TG 58:12

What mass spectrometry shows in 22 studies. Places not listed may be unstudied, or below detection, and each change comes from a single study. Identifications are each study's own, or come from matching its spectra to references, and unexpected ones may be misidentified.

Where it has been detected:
* blood plasma (Homo sapiens): 3 studies
* liver (Mus musculus): 3 studies
* blood serum (Homo sapiens): 2 studies
* kidney (Mus musculus): 2 studies
* sciatic nerve (Mus musculus): 2 studies
* blood plasma (Mus musculus): 2 studies
* blood plasma (Rattus norvegicus): 2 studies
* pancreatic cyst fluid (Homo sapiens): 1 study
* BT-549 cells (Homo sapiens): 1 study
* Hep3B cells (Homo sapiens): 1 study
* juvenile whole animal (Metacarcinus magister): 1 study
* retina (Mus musculus): 1 study
* dorsal root ganglion (Mus musculus): 1 study
* skeletal muscle (Mus musculus): 1 study
* epididymal adipose tissue (Mus musculus): 1 study
* cerebral cortex (Mus musculus): 1 study
* distal colon (Rattus norvegicus): 1 study
* colon (Rattus norvegicus): 1 study

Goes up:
* blood plasma of male C57BL/6 mice | high-fat diet vs control diet, at 16 weeks | 4.6x (n=10)
* blood plasma of male C57BL/6 mice | high-fat diet vs control diet, at 24 weeks | 3.3x (n=8)
* human BT-549 breast cancer cells | eleostearic acid (25 µM, 8 h) vs vehicle, both with non-targeting siRNA | 91x (n=3)
* human BT-549 breast cancer cells | eleostearic acid (25 µM, 8 h) vs vehicle, both with ACSL1 siRNA | 78x (n=3)
* colon of rats | fish oil vs no fish oil, both with AOM | 2.8x (n=3)
* distal colon of rats | fish oil vs no fish oil, without tumor | 31x (n=3)
* distal colon of rats | fish oil vs no fish oil, with tumor | 51x (n=3)
* dorsal root ganglia of male C57BL/6 mice | high-fat diet vs control diet, at 16 weeks | 1.9x (n=10)
* human Hep3B cells expressing wild-type PNPLA3 | oleic acid (24 h) vs basal medium, in wild-type PNPLA3 cells | 2.4x (n=12)
* human Hep3B cells expressing PNPLA3(I148M) | oleic acid (24 h) vs basal medium, in PNPLA3(I148M) cells | 2.2x (n=12)
* sciatic nerve of mice | db/db diabetic vs db/m control | 2.9x (n=10)

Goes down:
* blood plasma of male C57BL/6 mice | diet reversal to 10% fat vs continued high-fat diet, at 24 weeks | 1.9x (n=8)
* blood plasma of male C57BL/6 mice | diet reversal to 10% fat vs continued high-fat diet, both with streptozotocin, at 24 weeks | 2.6x (n=9)
* plasma of male Sprague-Dawley rats | isoproterenol-induced myocardial ischemia vs control | 3.2x (n=6)
* plasma of female mice with experimental autoimmune encephalomyelitis | lauric acid-rich diet vs normal chow, both with vehicle | 700x (n=9)
* blood plasma of rats fed a low-fat control diet | after meal vs before meal, control low-fat diet | 4.5x (n=10)
* blood plasma of rats fed a high-fat diet | after meal vs before meal, high-fat diet | 5.3x (n=10)
* blood plasma of rats fed a high-fat diet vs blood plasma of rats fed a low-fat control diet | high-fat diet vs low-fat control diet, before meal | 3.7x (n=10)
* blood plasma of rats fed a high-fat diet vs blood plasma of rats fed a low-fat control diet | high-fat diet vs low-fat control diet, after meal | 4.3x (n=10)